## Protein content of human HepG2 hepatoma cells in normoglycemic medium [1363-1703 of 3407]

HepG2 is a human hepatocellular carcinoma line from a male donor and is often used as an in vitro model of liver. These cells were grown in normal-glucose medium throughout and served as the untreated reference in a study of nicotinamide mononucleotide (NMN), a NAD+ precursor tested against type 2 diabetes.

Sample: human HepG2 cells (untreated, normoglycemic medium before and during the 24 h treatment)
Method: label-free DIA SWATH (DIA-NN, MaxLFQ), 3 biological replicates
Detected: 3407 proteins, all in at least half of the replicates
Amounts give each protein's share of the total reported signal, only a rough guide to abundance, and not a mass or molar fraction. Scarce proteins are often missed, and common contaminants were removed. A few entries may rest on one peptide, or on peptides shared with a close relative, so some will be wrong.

HEL-176 (Epididymis luminal protein 176): 160 ppm; GATD1 (Glutamine amidotransferase-like class 1 domain-containing protein 1): 160 ppm; NUDT16L1 (Tudor-interacting repair regulator protein): 160 ppm; PSMD5 (26S proteasome non-ATPase regulatory subunit 5): 160 ppm; HEL-S-153w (Alpha-1-acid glycoprotein): 160 ppm; CD151 (CD151 antigen): 160 ppm; HGS (Hepatocyte growth factor-regulated tyrosine kinase substrate): 160 ppm; SNAP23 (Synaptosomal-associated protein 23): 160 ppm; RPA2 (Replication protein A 32 kDa subunit): 160 ppm; DTD1 (D-aminoacyl-tRNA deacylase 1): 160 ppm; MMAB (Corrinoid adenosyltransferase MMAB): 160 ppm; SDHB (Succinate dehydrogenase [ubiquinone] iron-sulfur subunit, mitochondrial): 160 ppm; TUB4q: 160 ppm; CLPTM1 (Putative lipid scramblase CLPTM1): 160 ppm.
DNAJC10 (DnaJ homolog subfamily C member 10): 160 ppm; PTRH2 (Peptidyl-tRNA hydrolase 2, mitochondrial): 160 ppm; PRPF4 (U4/U6 small nuclear ribonucleoprotein Prp4): 160 ppm; ZC3H15 (Zinc finger CCCH domain-containing protein 15): 160 ppm; CLTCL1 (Clathrin heavy chain 2): 160 ppm; DKFZp667P103 (Splicing regulatory glutamine/lysine-rich protein 1): 160 ppm; SUMO1 (Small ubiquitin-related modifier 1): 160 ppm; PDLIM7 (PDZ and LIM domain protein 7): 160 ppm; PRMT1 (Protein arginine N-methyltransferase 1): 150 ppm; SON (Protein SON): 150 ppm; GPX2 (Glutathione peroxidase 2): 150 ppm; RAD50 (DNA repair protein RAD50): 150 ppm; GGCX (Vitamin K-dependent gamma-carboxylase): 150 ppm; DKFZp564C172 (Glutamate-rich WD repeat-containing protein 1): 150 ppm.
TFB2M (Dimethyladenosine transferase 2, mitochondrial): 150 ppm; EPHX2 (Bifunctional epoxide hydrolase 2): 150 ppm; AGXT (Alanine--glyoxylate aminotransferase): 150 ppm; GRAMD1C (Protein Aster-C): 150 ppm; ASPSCR1 (Tether containing UBX domain for GLUT4): 150 ppm; CORO1B (Coronin-1B): 150 ppm; MOV10 (Helicase MOV-10): 150 ppm; IDH1 (Isocitrate dehydrogenase [NADP] cytoplasmic): 150 ppm; FARP1 (FERM, ARHGEF and pleckstrin domain-containing protein 1): 150 ppm; TBK1 (Serine/threonine-protein kinase TBK1): 150 ppm; RSL1D1 (Ribosomal L1 domain-containing protein 1): 150 ppm; HSDL1 (Inactive hydroxysteroid dehydrogenase-like protein 1): 150 ppm; ROD1: 150 ppm; SMU1 (WD40 repeat-containing protein SMU1): 150 ppm.
IMPA1 (Inositol monophosphatase 1): 150 ppm; CHCHD3 (MICOS complex subunit MIC19): 150 ppm; PFDN4 (Prefoldin subunit 4): 150 ppm; PFDN5 (Prefoldin subunit 5): 150 ppm; HEL-S-45: 150 ppm; CAB39L (Calcium-binding protein 39-like): 150 ppm; RAB1A (Ras-related protein Rab-1A): 150 ppm; KDM1A (Lysine-specific histone demethylase 1A): 150 ppm; CP (Ceruloplasmin): 150 ppm; WDR36 (WD repeat-containing protein 36): 150 ppm; PTGES2 (Prostaglandin E synthase 2): 150 ppm; TRAF2 (TNF receptor-associated factor 2): 150 ppm; APOA1BP: 150 ppm; RABGGTB (Geranylgeranyl transferase type-2 subunit beta): 150 ppm.
HMOX2 (Heme oxygenase 2): 150 ppm; HEL20: 150 ppm; SLC29A1 (Equilibrative nucleoside transporter 1): 150 ppm; DERL1 (Derlin-1): 150 ppm; NCEH1 (Neutral cholesterol ester hydrolase 1): 150 ppm; OXSM (3-oxoacyl-[acyl-carrier-protein] synthase, mitochondrial): 150 ppm; DYNC1LI2 (Cytoplasmic dynein 1 light intermediate chain 2): 150 ppm; SCFD1 (Sec1 family domain-containing protein 1): 150 ppm; ENY2 (Transcription and mRNA export factor ENY2): 150 ppm; NDUFB4 (NADH dehydrogenase [ubiquinone] 1 beta subcomplex subunit 4): 150 ppm; GOLT1B (Vesicle transport protein GOT1B): 150 ppm; ADPGK (ADP-dependent glucokinase): 150 ppm; DNPEP (Aspartyl aminopeptidase): 150 ppm; AKAP1 (A-kinase anchor protein 1, mitochondrial): 150 ppm.
BCL2L1 (Bcl-2-like protein 1): 150 ppm; GTPBP1 (GTP-binding protein 1): 150 ppm; EIF4G2 (Eukaryotic translation initiation factor 4 gamma 2): 150 ppm; SPTLC2 (Serine palmitoyltransferase 2): 150 ppm; ME2 (NAD-dependent malic enzyme, mitochondrial): 150 ppm; PPIG (Peptidyl-prolyl cis-trans isomerase G): 150 ppm; DNAJC11 (DnaJ homolog subfamily C member 11): 150 ppm; MSMO1 (Methylsterol monooxygenase 1): 150 ppm; MRPL1 (Large ribosomal subunit protein uL1m): 150 ppm; RAD21 (Double-strand-break repair protein rad21 homolog): 150 ppm; CRK (Adapter molecule crk): 150 ppm; MYBBP1A (Myb-binding protein 1A): 150 ppm; SMYD5 (Protein-lysine N-trimethyltransferase SMYD5): 150 ppm; HRBL: 150 ppm.
PCCA (Propionyl-CoA carboxylase alpha chain, mitochondrial): 150 ppm; PAK1IP1 (p21-activated protein kinase-interacting protein 1): 150 ppm; EPB41L2 (Band 4.1-like protein 2): 150 ppm; DDX42 (ATP-dependent RNA helicase DDX42): 150 ppm; BID (BH3-interacting domain death agonist): 150 ppm; DUSP9 (Dual specificity protein phosphatase 9): 150 ppm; FTO (Alpha-ketoglutarate-dependent dioxygenase FTO): 150 ppm; MKKS (Molecular chaperone MKKS): 150 ppm; TIMM13 (Mitochondrial import inner membrane translocase subunit Tim13): 150 ppm; DUSP3 (Dual specificity protein phosphatase 3): 150 ppm; LSM4 (U6 snRNA-associated Sm-like protein LSm4): 150 ppm; RETREG3 (Reticulophagy regulator 3): 150 ppm; LAMB1 (Laminin subunit beta-1): 150 ppm; ACBD3 (Golgi resident protein GCP60): 150 ppm.
FACL4: 150 ppm; ZGPAT (Zinc finger CCCH-type with G patch domain-containing protein): 150 ppm; DNAJB11 (DnaJ homolog subfamily B member 11): 150 ppm; FLJ22555: 150 ppm; TRAM1 (Translocating chain-associated membrane protein 1): 150 ppm; MAOA (Amine oxidase [flavin-containing] A): 140 ppm; SCRN1 (Secernin-1): 140 ppm; LTA4H (Leukotriene A-4 hydrolase): 140 ppm; AAMP (Angio-associated migratory cell protein): 140 ppm; WDR57: 140 ppm; ERP70: 140 ppm; PUS1 (Pseudouridylate synthase 1 homolog): 140 ppm; PGM2 (Phosphopentomutase): 140 ppm; UFD1L: 140 ppm.
ITIL: 140 ppm; HLC4: 140 ppm; VPS35 (Vacuolar protein sorting-associated protein 35): 140 ppm; EIF2B1 (Translation initiation factor eIF2B subunit alpha): 140 ppm; CLINT1 (Clathrin interactor 1): 140 ppm; FAM136A (Protein FAM136A): 140 ppm; ATP6V1G1 (V-type proton ATPase subunit G 1): 140 ppm; EPCAM (Epithelial cell adhesion molecule): 140 ppm; FAM36A: 140 ppm; PLOD1 (Procollagen-lysine,2-oxoglutarate 5-dioxygenase 1): 140 ppm; EIF2AK2 (Interferon-induced, double-stranded RNA-activated protein kinase): 140 ppm; GPAA1 (GPI-anchor transamidase component GPAA1): 140 ppm; CSNK2A2 (Casein kinase II subunit alpha'): 140 ppm; EHD1 (EH domain-containing protein 1): 140 ppm.
CCS (Copper chaperone for superoxide dismutase): 140 ppm; ERLIN1 (Erlin-1): 140 ppm; AACS (Acetoacetyl-CoA synthetase): 140 ppm; FMO5 (Flavin-containing monooxygenase 5): 140 ppm; PPP3CA (Protein phosphatase 3 catalytic subunit alpha): 140 ppm; UTP15 (U3 small nucleolar RNA-associated protein 15 homolog): 140 ppm; HEL-S-43: 140 ppm; ZFR (Zinc finger RNA-binding protein): 140 ppm; TFPI (Tissue factor pathway inhibitor): 140 ppm; CCAR1 (Cell division cycle and apoptosis regulator protein 1): 140 ppm; ASNS (Asparagine synthetase [glutamine-hydrolyzing]): 140 ppm; CPSF1 (Cleavage and polyadenylation specificity factor subunit 1): 140 ppm; ALDH18A1 (Delta-1-pyrroline-5-carboxylate synthase): 140 ppm; NDUFAB1 (Acyl carrier protein, mitochondrial): 140 ppm.
MRPS35 (Small ribosomal subunit protein mS35): 140 ppm; FKBP9 (Peptidyl-prolyl cis-trans isomerase FKBP9): 140 ppm; hCG_1993905: 140 ppm; PRKRA (Interferon-inducible double-stranded RNA-dependent protein kinase activator A): 140 ppm; ATL2 (Atlastin-2): 140 ppm; DCTPP1 (dCTP pyrophosphatase 1): 140 ppm; PGP (Glycerol-3-phosphate phosphatase): 140 ppm; HIGD1A (HIG1 domain family member 1A, mitochondrial): 140 ppm; MOCS2: 140 ppm; IMP4 (U3 small nucleolar ribonucleoprotein protein IMP4): 140 ppm; SEC63 (Translocation protein SEC63 homolog): 140 ppm; TM9SF2 (Transmembrane 9 superfamily member 2): 140 ppm; GNAQ (Guanine nucleotide-binding protein G(q) subunit alpha): 140 ppm; NPTN (Neuroplastin): 140 ppm.
FAM98A (Protein FAM98A): 140 ppm; DLG1 (Disks large homolog 1): 140 ppm; ARFGAP1 (ADP-ribosylation factor GTPase-activating protein 1): 140 ppm; ACAD9 (Complex I assembly factor ACAD9, mitochondrial): 140 ppm; ILVBL (2-hydroxyacyl-CoA lyase 2): 140 ppm; KIAA0971: 140 ppm; DPEP1 (Dipeptidase 1): 140 ppm; MRPL49 (Large ribosomal subunit protein mL49): 140 ppm; SCN9A (Sodium channel protein type 9 subunit alpha): 140 ppm; CPT2 (Carnitine O-palmitoyltransferase 2, mitochondrial): 140 ppm; SEC23IP (SEC23-interacting protein): 140 ppm; C1orf33: 140 ppm; NRAS (GTPase NRas): 140 ppm; PHYHIPL (Phytanoyl-CoA hydroxylase-interacting protein-like): 140 ppm.
MRPL27 (Large ribosomal subunit protein bL27m): 140 ppm; HEBP1 (Heme-binding protein 1): 140 ppm; EIF2B3 (Translation initiation factor eIF2B subunit gamma): 140 ppm; GALNT2 (Polypeptide N-acetylgalactosaminyltransferase 2): 140 ppm; RAB5C (Ras-related protein Rab-5C): 140 ppm; NPIPB2 (Nuclear pore complex-interacting protein family member B2): 140 ppm; DYNLRB1 (Dynein light chain roadblock-type 1): 140 ppm; HEL-S-95n: 140 ppm; NOC4L (Nucleolar complex protein 4 homolog): 140 ppm; MOGS (Mannosyl-oligosaccharide glucosidase): 140 ppm; CAB39 (Calcium-binding protein 39): 140 ppm; USP11 (Ubiquitin carboxyl-terminal hydrolase 11): 140 ppm; DHX30 (ATP-dependent RNA helicase DHX30): 130 ppm; NAA50 (N-alpha-acetyltransferase 50): 130 ppm.
ASRGL1 (Isoaspartyl peptidase/L-asparaginase): 130 ppm; PYGM (Glycogen phosphorylase, muscle form): 130 ppm; MTDH (Protein LYRIC): 130 ppm; ADAR (Double-stranded RNA-specific adenosine deaminase): 130 ppm; KTN1 (Kinectin): 130 ppm; SARDH (Sarcosine dehydrogenase, mitochondrial): 130 ppm; HMBOX1 (Homeobox-containing protein 1): 130 ppm; HEL-S-272 (Phosphoglycerate kinase): 130 ppm; C14orf1: 130 ppm; DDAH1 (N(G),N(G)-dimethylarginine dimethylaminohydrolase 1): 130 ppm; DKFZp434N1827 (Uncharacterized protein DKFZp434N1827): 130 ppm; DKFZp686E1899 (Uncharacterized protein DKFZp686E1899): 130 ppm; MIEN1 (Migration and invasion enhancer 1): 130 ppm; ADAM10 (Disintegrin and metalloproteinase domain-containing protein 10): 130 ppm.
RPL28 (Large ribosomal subunit protein eL28): 130 ppm; EEF1A2 (Elongation factor 1-alpha 2): 130 ppm; CLPP (ATP-dependent Clp protease proteolytic subunit, mitochondrial): 130 ppm; RPA1 (Replication protein A 70 kDa DNA-binding subunit): 130 ppm; SCO1 (Protein SCO1 homolog, mitochondrial): 130 ppm; PGPEP1 (Pyroglutamyl-peptidase 1): 130 ppm; AASDHPPT (L-aminoadipate-semialdehyde dehydrogenase-phosphopantetheinyl transferase): 130 ppm; ENO1 (Alpha-enolase): 130 ppm; PGC (Gastricsin): 130 ppm; CHERP (Calcium homeostasis endoplasmic reticulum protein): 130 ppm; AK6 (Adenylate kinase isoenzyme 6): 130 ppm; GMIP (GEM-interacting protein): 130 ppm; TNPO1 (Transportin-1): 130 ppm; RIMS1 (Regulating synaptic membrane exocytosis protein 1): 130 ppm.
PPP2R2A (Serine/threonine-protein phosphatase 2A 55 kDa regulatory subunit B alpha isoform): 130 ppm; MCMBP (Mini-chromosome maintenance complex-binding protein): 130 ppm; CSTF1 (Cleavage stimulation factor subunit 1): 130 ppm; LIG1 (DNA ligase 1): 130 ppm; DFFA (DNA fragmentation factor subunit alpha): 130 ppm; derp12: 130 ppm; SCOC (Short coiled-coil protein): 130 ppm; G6PC3 (Glucose-6-phosphatase 3): 130 ppm; SEPHS2 (Selenide, water dikinase 2): 130 ppm; RCL1 (RNA 3'-terminal phosphate cyclase-like protein): 130 ppm; RAB6A (Ras-related protein Rab-6A): 130 ppm; DEPDC5 (GATOR1 complex protein DEPDC5): 130 ppm; TAGLN (Transgelin): 130 ppm; TECR (Very-long-chain enoyl-CoA reductase): 130 ppm.
BCAS2 (Pre-mRNA-splicing factor SPF27): 130 ppm; PNN (Pinin): 130 ppm; LSM12 (Protein LSM12): 130 ppm; SACM1L (Phosphatidylinositol-3-phosphatase SAC1): 130 ppm; NUP37 (Nucleoporin Nup37): 130 ppm; DCTN3 (Dynactin subunit 3): 130 ppm; CHURC1-FNTB: 130 ppm; MRPL10 (Large ribosomal subunit protein uL10m): 130 ppm; RAB8A (Ras-related protein Rab-8A): 130 ppm; SPTLC1 (Serine palmitoyltransferase 1): 130 ppm; FKBP5 (Peptidyl-prolyl cis-trans isomerase FKBP5): 130 ppm; ACADS (Short-chain specific acyl-CoA dehydrogenase, mitochondrial): 130 ppm; HSPBP1 (Hsp70-binding protein 1): 130 ppm; ZC3HAV1 (Zinc finger CCCH-type antiviral protein 1): 130 ppm.
MED23 (Mediator of RNA polymerase II transcription subunit 23): 130 ppm; NDUFA11 (NADH dehydrogenase [ubiquinone] 1 alpha subcomplex subunit 11): 130 ppm; NUP88 (Nuclear pore complex protein Nup88): 130 ppm; TOP2B (DNA topoisomerase 2-beta): 130 ppm; SPCS1 (Signal peptidase complex subunit 1): 130 ppm; NLN (Neurolysin, mitochondrial): 130 ppm; ELP3 (Elongator complex protein 3): 130 ppm; TUBA8 (Tubulin alpha-8 chain): 130 ppm; UBE2A (Ubiquitin-conjugating enzyme E2 A): 130 ppm; NUP155 (Nuclear pore complex protein Nup155): 130 ppm; CPS1 (Carbamoyl-phosphate synthase [ammonia], mitochondrial): 130 ppm; EXOSC4 (Exosome complex component RRP41): 130 ppm; WASF2 (Actin-binding protein WASF2): 130 ppm; GBE1 (1,4-alpha-glucan-branching enzyme): 130 ppm.
NUDC (Nuclear migration protein nudC): 130 ppm; SORT1 (Sortilin): 130 ppm; TST (Thiosulfate sulfurtransferase): 130 ppm; WBP11 (WW domain-binding protein 11): 130 ppm; UTRN (Utrophin): 120 ppm; LIG3 (DNA ligase 3): 120 ppm; PIP4K2A (Phosphatidylinositol 5-phosphate 4-kinase type-2 alpha): 120 ppm; SEC31A (Protein transport protein Sec31A): 120 ppm; ALG5 (Dolichyl-phosphate beta-glucosyltransferase): 120 ppm; C7orf24: 120 ppm; MRP63: 120 ppm; CAMK2D (Calcium/calmodulin-dependent protein kinase type II subunit delta): 120 ppm; AGPAT3 (1-acyl-sn-glycerol-3-phosphate acyltransferase gamma): 120 ppm; ZYX (Zyxin): 120 ppm.
SLC27A2 (Long-chain fatty acid transport protein 2): 120 ppm; POLR2B (DNA-directed RNA polymerase II subunit RPB2): 120 ppm; LARS2 (Leucine--tRNA ligase, mitochondrial): 120 ppm; ENSA (Alpha-endosulfine): 120 ppm; RNPS1 (RNA-binding protein with serine-rich domain 1): 120 ppm; LIMA1 (LIM domain and actin-binding protein 1): 120 ppm; CES: 120 ppm; NUMA1 (Nuclear mitotic apparatus protein 1): 120 ppm; PIGT (GPI-anchor transamidase component PIGT): 120 ppm; ATP6V1C1 (V-type proton ATPase subunit C 1): 120 ppm; RTN3 (Reticulon-3): 120 ppm; NXN (Nucleoredoxin): 120 ppm; PPP4R1 (Serine/threonine-protein phosphatase 4 regulatory subunit 1): 120 ppm; PRKAR2A (cAMP-dependent protein kinase type II-alpha regulatory subunit): 120 ppm.
MGC4172: 120 ppm; OSBP (Oxysterol-binding protein 1): 120 ppm; VARS2 (Valine--tRNA ligase, mitochondrial): 120 ppm; NUP188 (Nucleoporin NUP188): 120 ppm; SARS2 (Serine--tRNA ligase, mitochondrial): 120 ppm; ALOX5AP (Arachidonate 5-lipoxygenase-activating protein): 120 ppm; RPRD1B (Regulation of nuclear pre-mRNA domain-containing protein 1B): 120 ppm; EHBP1 (EH domain-binding protein 1): 120 ppm; NUDCD2 (NudC domain-containing protein 2): 120 ppm; SLC4A1AP (Kanadaptin): 120 ppm; SAFB2 (Scaffold attachment factor B2): 120 ppm; UNC45A (Protein unc-45 homolog A): 120 ppm; ATPAF1 (ATP synthase mitochondrial F1 complex assembly factor 1): 120 ppm; NOL6 (Nucleolar protein 6): 120 ppm.
NCLN (BOS complex subunit NCLN): 120 ppm; NCOR2 (Nuclear receptor corepressor 2): 120 ppm; OTUB1 (Ubiquitin thioesterase OTUB1): 120 ppm; KPNA1 (Importin subunit alpha-5): 120 ppm; EXOSC5 (Exosome complex component RRP46): 120 ppm; DKFZp686A1765 (Tumor protein D52-like 2, isoform CRA_f): 120 ppm; HLA-B (HLA class I histocompatibility antigen, B alpha chain): 120 ppm; NOL11 (Nucleolar protein 11): 120 ppm; PVR (Poliovirus receptor): 120 ppm; IWS1 (Protein IWS1 homolog): 120 ppm; POLR2A (DNA-directed RNA polymerase II subunit RPB1): 120 ppm; NDUFB8 (NADH dehydrogenase [ubiquinone] 1 beta subcomplex subunit 8, mitochondrial): 120 ppm; SNTB2 (Beta-2-syntrophin): 120 ppm; PRPS2 (Ribose-phosphate pyrophosphokinase 2): 120 ppm.
AMDHD2 (N-acetylglucosamine-6-phosphate deacetylase): 120 ppm; SEC61B (Protein transport protein Sec61 subunit beta): 120 ppm; SLC1A3 (Excitatory amino acid transporter 1): 120 ppm; SMC4 (Structural maintenance of chromosomes protein 4): 120 ppm; HSD17B2 (17-beta-hydroxysteroid dehydrogenase type 2): 120 ppm; NAA15 (N-alpha-acetyltransferase 15, NatA auxiliary subunit): 120 ppm; MPC1 (Mitochondrial pyruvate carrier 1): 120 ppm; FNTA (Protein farnesyltransferase/geranylgeranyltransferase type-1 subunit alpha): 120 ppm; NCBP1 (Nuclear cap-binding protein subunit 1): 120 ppm; CHD4 (Chromodomain-helicase-DNA-binding protein 4): 120 ppm; RDH13 (Retinol dehydrogenase 13): 120 ppm; RALA (Ras-related protein Ral-A): 120 ppm; TXNRD2 (Thioredoxin reductase 2, mitochondrial): 120 ppm; STIM1 (Stromal interaction molecule 1): 120 ppm.
hCG_1989366: 120 ppm; PRKCA (Protein kinase C alpha type): 120 ppm; HLA-A (HLA class I histocompatibility antigen, A alpha chain): 120 ppm; GMPPA (Mannose-1-phosphate guanylyltransferase regulatory subunit alpha): 120 ppm; DDX3Y (ATP-dependent RNA helicase DDX3Y): 120 ppm; ASGR2 (Asialoglycoprotein receptor 2): 120 ppm; TIAL1 (Nucleolysin TIAR): 120 ppm; QKI (KH domain-containing RNA-binding protein QKI): 120 ppm; FKBP8 (Peptidyl-prolyl cis-trans isomerase FKBP8): 120 ppm; GMPPB (Mannose-1-phosphate guanylyltransferase catalytic subunit beta): 120 ppm; MRPL28 (Large ribosomal subunit protein bL28m): 120 ppm; C17orf49: 120 ppm; RPP30 (Ribonuclease P protein subunit p30): 120 ppm; GSTT1 (Glutathione S-transferase theta-1): 120 ppm.
GNL2 (Nucleolar GTP-binding protein 2): 120 ppm; MRPS25 (Small ribosomal subunit protein mS25): 120 ppm; CHST8 (Carbohydrate sulfotransferase 8): 120 ppm; USP39 (Ubiquitin carboxyl-terminal hydrolase 39): 120 ppm; PKLR (Pyruvate kinase PKLR): 120 ppm.